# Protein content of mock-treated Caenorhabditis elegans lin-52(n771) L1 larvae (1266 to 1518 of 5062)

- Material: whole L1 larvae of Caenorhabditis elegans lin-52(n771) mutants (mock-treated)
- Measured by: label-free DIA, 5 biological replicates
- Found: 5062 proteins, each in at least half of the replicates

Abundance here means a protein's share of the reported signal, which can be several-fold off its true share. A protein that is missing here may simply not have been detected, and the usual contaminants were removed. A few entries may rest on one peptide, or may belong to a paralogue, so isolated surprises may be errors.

1266. CUB_2 domain-containing protein (CELE_F54E2.1) — 110 ppm
1267. Winged helix-turn-helix domain-containing protein (CELE_H14E04.2) — 110 ppm
1268. AdaPtin, Gamma chain (Clathrin associated complex) (apg-1) — 110 ppm
1269. ACINus (Mammalian Apoptotic Chromatin condensation Inducer in the Nucleus) homolog (acin-1) — 110 ppm
1270. GRounDhog (Hedgehog-like family) (grd-13) — 110 ppm
1271. CYclin H (cyh-1) — 110 ppm
1272. 2 (Zwei) IG domain protein (zig-12) — 110 ppm
1273. Ras-associating domain-containing protein (lin-33) — 110 ppm
1274. Asparagine synthetase (asns-2) — 110 ppm
1275. Tubulin-specific chaperone A (tbca-1) — 110 ppm
1276. Chromodomain and Helicase Domain protein (chd-7) — 110 ppm
1277. Spectrin beta chain (sma-1) — 110 ppm
1278. WD_REPEATS_REGION domain-containing protein (CELE_F02E9.10) — 110 ppm
1279. Large ribosomal subunit protein mL64 (CELE_K07A1.10) — 110 ppm
1280. MRG domain-containing protein (CELE_H19N07.3) — 110 ppm
1281. PQBP1 (Polyglutamine tract-binding neurodegeneration protein) homolog (pqbp-1.1) — 110 ppm
1282. Mitochondrial Ribosomal Protein, Large (mrpl-21) — 110 ppm
1283. Histone AcetylTransferase (hat-1) — 110 ppm
1284. Uncharacterized protein T05G5.5 (T05G5.5) — 110 ppm
1285. DumPY: shorter than wild-type (dpy-6) — 110 ppm
1286. Dynein Heavy Chain (dhc-4) — 110 ppm
1287. Translocase, Inner Mitochondrial Membrane (timm-23) — 110 ppm
1288. Ubiquitin-like domain-containing protein (CELE_F14D2.11) — 110 ppm
1289. WHiTe (Drosophila) related ABC transporter (wht-2) — 110 ppm
1290. AMPHiphysin homolog (amph-1) — 110 ppm
1291. RNA Polymerase II (B) subunit (rpb-3) — 110 ppm
1292. Thioredoxin reductase 1 (trxr-1) — 110 ppm
1293. 3'(2'), 5'-BisPhosphate NucleoTidase 1 homolog (bpnt-1) — 110 ppm
1294. ShKT domain-containing protein (CELE_F23B12.4) — 110 ppm
1295. Sigma non-opioid intracellular receptor 1 (CELE_W08F4.3) — 110 ppm
1296. SWI/SNF chromatin-remodeling accessory subunit 2 (swsn-2.2) — 110 ppm
1297. Putative neurobeachin homolog (sel-2) — 110 ppm
1298. PolyBRoMo domain containing (pbrm-1) — 110 ppm
1299. Uncharacterized protein (CELE_F09B9.4) — 110 ppm
1300. Annexin (nex-3) — 110 ppm
1301. Mitochondrial Ribosomal Protein, Large (mrpl-34) — 110 ppm
1302. Galectin (CELE_W04B5.3) — 110 ppm
1303. SH3 domain-containing GRB2-like protein (CELE_Y37A1B.17) — 110 ppm
1304. JuMonJi (Transcription factor) Domain protein (jmjd-5) — 110 ppm
1305. Yeast PRP (Splicing factor) related (prp-4) — 110 ppm
1306. N-alpha-AcetylTransferase C complex subunit (natc-2) — 110 ppm
1307. Palmitoyl-CoA hydrolase (C17C3.1) — 110 ppm
1308. Uncharacterized protein (CELE_T20B5.2) — 110 ppm
1309. Related to yeast Vacuolar Protein Sorting factor (vps-36) — 110 ppm
1310. Armadillo-type protein (CELE_Y38E10A.22) — 110 ppm
1311. Netrin receptor unc-40 (unc-40) — 110 ppm
1312. CHK kinase-like domain-containing protein (C29F7.2) — 110 ppm
1313. ABC transporter ced-7 (ced-7) — 110 ppm
1314. Cleavage and Polyadenylation Factor (cpf-1) — 110 ppm
1315. Bromodomain-containing protein bet-1 (bet-1) — 110 ppm
1316. WD_REPEATS_REGION domain-containing protein (CELE_T02H6.1) — 110 ppm
1317. RNA POlymerase I (A) subunit (rpoa-49) — 110 ppm
1318. Mitochondrial Ribosomal Protein, Small (mrps-34) — 110 ppm
1319. Endocytosis protein RME-8 (rme-8) — 110 ppm
1320. Wiskott-Aldrich syndrome protein (WASP)-Interacting Protein and gene assignment (wip-1) — 110 ppm
1321. One IG domain (oig-3) — 110 ppm
1322. RAs-related GTP-binding protein A (raga-1) — 110 ppm
1323. Nuclear Pore complex Protein (npp-4) — 110 ppm
1324. TPR_REGION domain-containing protein (CELE_Y76B12C.6) — 110 ppm
1325. tRNA-dihydrouridine(47) synthase (CELE_Y37E11B.5) — 110 ppm
1326. Endonuclease/exonuclease/phosphatase family protein (C01B10.3) — 100 ppm
1327. Protein-tyrosine-phosphatase (CELE_Y48G9A.9) — 100 ppm
1328. AANAT (Arylalkylamine N-AcetylTransferase) homolog (anat-1) — 100 ppm
1329. MD-2-related lipid-recognition domain-containing protein (CELE_Y51F10.7) — 100 ppm
1330. Failed axon connections homolog (CELE_Y48C3A.3) — 100 ppm
1331. ShKT domain-containing protein (C49G7.3) — 100 ppm
1332. Amino acid Transporter GlycoProtein subunit (atgp-2) — 100 ppm
1333. SNU (Yeast Small NUclear ribonucleoprotein associated) homolog (CELE_F19F10.9) — 100 ppm
1334. RRM domain-containing protein (CELE_W04D2.6) — 100 ppm
1335. Probable methionine-R-sulfoxide reductase B (F44E2.6) — 100 ppm
1336. 15-oxoprostaglandin 13-reductase (CELE_F39B2.3) — 100 ppm
1337. NOT-Like (Yeast CCR4/NOT complex component) (ntl-4) — 100 ppm
1338. PIP Kinase (ppk-1) — 100 ppm
1339. Prion-like-(Q/N-rich)-domain-bearing protein (pqn-70) — 100 ppm
1340. Mitochondrial Ribosomal Protein, Large (mrpl-17) — 100 ppm
1341. ICLN (ICLn) ion channel homolog (icln-1) — 100 ppm
1342. ZO-1 (Zonula Occludens tight junctional protein) Ortholog (zoo-1) — 100 ppm
1343. LiPocalin-Related protein (lpr-6) — 100 ppm
1344. GRounDhog (Hedgehog-like family) (grd-5) — 100 ppm
1345. Prion-like-(Q/N-rich)-domain-bearing protein (pqn-73) — 100 ppm
1346. Leucine-rich repeat-containing protein (C56A3.5) — 100 ppm
1347. Neuropeptide-Like Protein (C45B2.2) — 100 ppm
1348. DUF1248 domain-containing protein (C03G6.17) — 100 ppm
1349. C3H1-type domain-containing protein (B0336.3) — 100 ppm
1350. Pinin/SDK/MemA protein domain-containing protein (CELE_R186.7) — 100 ppm
1351. Galectin (lec-12) — 100 ppm
1352. Actin interacting protein 3-like C-terminal domain-containing protein (CELE_Y71H2AM.15) — 100 ppm
1353. Nucleolar protein 6 (nol-6) — 100 ppm
1354. Prion-like-(Q/N-rich)-domain-bearing protein (pqn-87) — 100 ppm
1355. Proteoglycan 4 (CELE_ZC449.5) — 100 ppm
1356. NucleOLar protein (nol-10) — 100 ppm
1357. Nuclear Pore complex Protein (npp-11) — 100 ppm
1358. EF-hand domain-containing protein (CELE_M04F3.4) — 100 ppm
1359. Homeobox protein ceh-38 (ceh-38) — 100 ppm
1360. PCI domain-containing protein (CELE_F20D12.2) — 100 ppm
1361. SR Protein (Splicing factor) (rsp-8) — 100 ppm
1362. Serine/threonine-protein phosphatase PP1-beta (gsp-2/gsp-1) — 100 ppm
1363. Enhancer of EfL-1 mutant phenotype (eel-1) — 100 ppm
1364. R151.8A protein (R151.8A) — 100 ppm
1365. STOmatin (sto-5) — 100 ppm
1366. BolA-like protein 3 (CELE_Y105E8A.11) — 100 ppm
1367. Fcf2 pre-rRNA processing C-terminal domain-containing protein (CELE_Y49F6B.2) — 100 ppm
1368. BTB domain-containing protein (tag-147) — 100 ppm
1369. Yeast SEC homolog (sec-31) — 100 ppm
1370. Glycerol-3-phosphate phosphatase (C45E5.1) — 100 ppm
1371. Patterned Expression Site (pes-4) — 100 ppm
1372. N-alpha-AcetylTransferase C complex subunit (natc-1) — 100 ppm
1373. UDP-GlucuronosylTransferase (ugt-9) — 100 ppm
1374. ER membrane protein complex subunit 10 (CELE_Y43F8C.7) — 100 ppm
1375. Cytochrome OXidase assembly protein (cox-17) — 100 ppm
1376. 5C820 (pud-3) — 100 ppm
1377. Proteasome component Ecm29 N-terminal domain-containing protein (CELE_D2045.2) — 100 ppm
1378. Enoyl-CoA Hydratase (ech-2) — 100 ppm
1379. DUF4476 domain-containing protein (CELE_R148.3) — 100 ppm
1380. REversed POlarity in early embryos (repo-1) — 100 ppm
1381. Mec-8 protein (mec-8) — 100 ppm
1382. Protein HGH1 homolog (CELE_Y54H5A.2) — 100 ppm
1383. Peroxisomal Membrane Protein related (pmp-1) — 100 ppm
1384. EF-hand domain-containing protein (pbo-1) — 100 ppm
1385. Lipase_GDSL domain-containing protein (CELE_W02B12.1) — 100 ppm
1386. Uncharacterized protein (C49A9.5) — 100 ppm
1387. Chaperone ric-8 (ric-8) — 100 ppm
1388. RFC (DNA replication factor) family (rfc-2) — 100 ppm
1389. Domain of unknown function DB domain-containing protein (CELE_Y65B4BL.1) — 100 ppm
1390. Uncharacterized protein F54C8.7 (F54C8.7) — 100 ppm
1391. Pre-mRNA-splicing factor Syf1/CRNKL1-like C-terminal HAT-repeats domain-containing protein (CELE_M03F8.3) — 100 ppm
1392. Serine palmitoyltransferase 1 (sptl-1) — 100 ppm
1393. ABC Transporter, Mitochondrial (abtm-1) — 100 ppm
1394. Thioredoxin domain-containing protein (CELE_W01B11.6) — 100 ppm
1395. Dihydroorotate dehydrogenase (quinone), mitochondrial (dhod-1) — 100 ppm
1396. 2Fe-2S ferredoxin-type domain-containing protein (CELE_Y73F8A.27) — 100 ppm
1397. Notch ligand osm-11 (osm-11) — 100 ppm
1398. Heavy chain, Unconventional Myosin (hum-5) — 100 ppm
1399. TransThyretin-Related family domain (ttr-30) — 100 ppm
1400. Acyl-coenzyme A oxidase acox-1.1 (acox-1.1) — 100 ppm
1401. Activin_recp domain-containing protein (CELE_W05H12.1) — 99 ppm
1402. WD_REPEATS_REGION domain-containing protein (CELE_JC8.2) — 99 ppm
1403. Protein-tyrosine-phosphatase (CELE_Y41D4A.5) — 99 ppm
1404. Oxysterol-binding protein (obr-2) — 99 ppm
1405. CHiTinase (cht-4) — 99 ppm
1406. Mitochondrial Ribosomal Protein, Small (mrps-30) — 99 ppm
1407. Regulator of microtubule dynamics protein 1 (CELE_F33H2.6) — 99 ppm
1408. LiPid Depleted (lpd-2) — 99 ppm
1409. DNA-directed RNA polymerase (rpom-1) — 99 ppm
1410. WD_REPEATS_REGION domain-containing protein (CELE_Y45F10D.7) — 99 ppm
1411. CHCH domain-containing protein (CELE_F45H11.5) — 99 ppm
1412. Uncharacterized protein R10E11.5 (R10E11.5) — 98 ppm
1413. EXOSome (Multiexonuclease complex) component (exos-7) — 98 ppm
1414. mannose-6-phosphate isomerase (C05C8.7) — 98 ppm
1415. TBC (Tre-2/Bub2/Cdc16) domain family (tbc-14) — 98 ppm
1416. Clip domain-containing protein (CELE_T13C2.3) — 98 ppm
1417. Mitochondrial Ribosomal Protein, Large (mrpl-10) — 98 ppm
1418. Geranylgeranyl transferase type-2 subunit alpha (CELE_M57.2) — 98 ppm
1419. Protein NDRG3 (CELE_Y48G10A.3) — 98 ppm
1420. Gamma-soluble NSF attachment protein (CELE_Y59A8B.8) — 98 ppm
1421. 5-Aminoimidazole-4-carboxamide ribonucleotide formylTransferase/IMP Cyclohydrolase homolog (atic-1) — 98 ppm
1422. Arf-1 Guanine nucleotide Exchange Factor homolog (agef-1) — 98 ppm
1423. sphinganine-1-phosphate aldolase (CELE_Y104H12D.3) — 97 ppm
1424. Uncharacterized protein (mlt-8) — 97 ppm
1425. Protein containing ALS2cr12 (ALS2CR12) signature (B0507.10) — 97 ppm
1426. RNA helicase (CELE_Y23H5B.6) — 97 ppm
1427. RNA helicase (C24H12.4) — 97 ppm
1428. Sugar phosphate transporter domain-containing protein (C29H12.2) — 97 ppm
1429. ELRR (Extracellular Leucine-Rich Repeat) ONly (lron-9) — 97 ppm
1430. Protein kinase C-like 2 (pkc-2) — 97 ppm
1431. CaLPain family (clp-7) — 97 ppm
1432. B30.2/SPRY domain-containing protein (CELE_Y54E5A.7) — 97 ppm
1433. CaDmium Responsive (cdr-1) — 96 ppm
1434. Probable 3',5'-cyclic phosphodiesterase pde-6 (pde-6) — 96 ppm
1435. Intestinal acid PHOsphatase (pho-14) — 96 ppm
1436. NUC153 domain-containing protein (CELE_F58B3.4) — 96 ppm
1437. Synaptosomal-associated protein (ric-4) — 96 ppm
1438. RNA-binding protein Musashi homolog 1 (msi-1) — 96 ppm
1439. Poly(U)-binding-splicing factor rnp-6 (rnp-6) — 96 ppm
1440. Apple domain-containing protein (CELE_T21B6.3) — 96 ppm
1441. Related to yeast Vacuolar Protein Sorting factor (vps-4) — 96 ppm
1442. DZF domain-containing protein (CELE_Y95B8A.8) — 96 ppm
1443. Protein kinase domain-containing protein (CELE_W07G4.3) — 96 ppm
1444. SeQueSTosome related (sqst-2) — 96 ppm
1445. Methyltransferase domain-containing protein (C01B10.8) — 96 ppm
1446. GP-PDE domain-containing protein (CELE_T12B3.3) — 96 ppm
1447. Probable uridine-cytidine kinase (B0001.4) — 96 ppm
1448. Protein kinase domain-containing protein (CELE_T01G5.1) — 95 ppm
1449. UDP-glucuronosyltransferase (ugt-49) — 95 ppm
1450. DNA-directed RNA polymerase subunit beta (rpc-2) — 95 ppm
1451. C-type LECtin (clec-56) — 95 ppm
1452. Ethylmalonyl-CoA decarboxylase (C32E8.9) — 95 ppm
1453. Tumorous Enhancer of Glp-1(Gf) (teg-1) — 95 ppm
1454. Fibrinogen C-terminal domain-containing protein (CELE_Y43C5A.2) — 95 ppm
1455. MD-2-related lipid-recognition domain-containing protein (CELE_F42A10.6) — 95 ppm
1456. Probable tRNA N6-adenosine threonylcarbamoyltransferase (CELE_Y71H2AM.1) — 95 ppm
1457. BSD domain-containing protein (CELE_Y97E10AR.6) — 95 ppm
1458. Aminopeptidase-like protein AC3.5 (AC3.5) — 95 ppm
1459. DeHydrogenases, Short chain (CELE_F25D1.5) — 95 ppm
1460. CaDmium Responsive (cdr-4) — 94 ppm
1461. Malate dehydrogenase (CELE_F36A2.3) — 94 ppm
1462. RNA polymerase II-associated protein 1 N-terminal domain-containing protein (CELE_F56B3.4) — 94 ppm
1463. Serine/threonine-protein kinase spk-1 (spk-1) — 94 ppm
1464. DYnein Light chain (Tctex type) (dylt-1) — 94 ppm
1465. rRNA-processing protein UTP23 homolog (C34E10.10) — 94 ppm
1466. NADAR domain-containing protein (C08E8.4) — 94 ppm
1467. DeHydrogenases, Short chain (CELE_D1054.8) — 94 ppm
1468. Microtubule End Binding Protein (ebp-2) — 94 ppm
1469. Transcription Factor ThreeC subunit (GTF3C homolog) (tftc-5) — 94 ppm
1470. Transporter (snf-11) — 94 ppm
1471. FIS1-related protein fis-2 (fis-2) — 94 ppm
1472. VWFA domain-containing protein (CELE_F11C1.5) — 94 ppm
1473. RNP (RRM RNA binding domain) containing (rnp-7) — 94 ppm
1474. DyNactin Complex component (dnc-3) — 93 ppm
1475. TAil-Anchored Protein (CELE_M05D6.6) — 93 ppm
1476. Arf-GAP domain-containing protein (CELE_W09D10.1) — 93 ppm
1477. Prion-like-(Q/N-rich)-domain-bearing protein (pqn-83) — 93 ppm
1478. NOT-Like (Yeast CCR4/NOT complex component) (ntl-3) — 93 ppm
1479. DUF38 domain-containing protein (CELE_F10A3.17) — 93 ppm
1480. Glutamate Receptor Level Decreased (grld-1) — 93 ppm
1481. DM2 domain-containing protein (CELE_T24G10.2) — 93 ppm
1482. Mitochondrial Ribosomal Protein, Large (mrpl-9) — 93 ppm
1483. Armadillo repeat-containing protein 4 (CELE_Y57A10A.27) — 93 ppm
1484. Charged multivesicular body protein 4b (CELE_R12C12.5) — 93 ppm
1485. PaTched Related family (ptr-23) — 93 ppm
1486. SaPosin-like Protein family (spp-2) — 93 ppm
1487. LIM and SH3 domain protein F42H10.3 (F42H10.3) — 93 ppm
1488. DeoxyUTPase (dut-1) — 92 ppm
1489. Yeast PRP (Splicing factor) related (prp-3) — 92 ppm
1490. Eukaryotic Initiation Factor (eif-2bbeta) — 92 ppm
1491. SRF-dependent transcription regulation-associated protein (C03H5.3) — 92 ppm
1492. PRA1 family protein (praf-3) — 92 ppm
1493. Sm domain-containing protein (CELE_Y48G1C.9) — 92 ppm
1494. UTP small subunit (SSU) processome component homolog (utp-20) — 92 ppm
1495. Alpha-catenin-like protein hmp-1 (hmp-1) — 92 ppm
1496. Probable 3',5'-cyclic-AMP phosphodiesterase pde-4 (pde-4) — 92 ppm
1497. Cnd1 domain-containing protein (evl-14) — 92 ppm
1498. RAs-related GTP binding protein C homolog (ragc-1) — 92 ppm
1499. Acyl protein THioesterase family (ath-1) — 92 ppm
1500. Thioredoxin (trx-4) — 92 ppm
1501. FUS/TLS RNA binding protein homolog (fust-1) — 92 ppm
1502. Leucyl Amino-acyl tRNA Synthetase (lars-2) — 91 ppm
1503. YtxH domain-containing protein (B0205.12) — 91 ppm
1504. GSKIP domain-containing protein (CELE_Y43F8B.2) — 91 ppm
1505. Transmembrane protein 98 (CELE_K10C3.4) — 91 ppm
1506. Conserved Edge Expressed protein (cee-1) — 91 ppm
1507. Guanine nucleotide exchange factor MSS4 (mdt-9) — 91 ppm
1508. Multicopper oxidase (CELE_F21D5.3) — 91 ppm
1509. Uncharacterized protein (B0379.1) — 91 ppm
1510. DumPY: shorter than wild-type (dpy-1) — 91 ppm
1511. UPF0046 protein K07C11.7 (K07C11.7) — 91 ppm
1512. L-threonine 3-dehydrogenase, mitochondrial (CELE_F08F3.4) — 91 ppm
1513. Histone-lysine N-methyltransferase set-18 (set-18) — 91 ppm
1514. Diphosphomevalonate decarboxylase (CELE_Y48B6A.13) — 90 ppm
1515. Glutathione S-Transferase (gst-16) — 90 ppm
1516. ADP-Ribosylation Factor related (arf-6) — 90 ppm
1517. Calnexin (cnx-1) — 90 ppm
1518. Mitochondrial Ribosomal Protein, Large (mrpl-13) — 90 ppm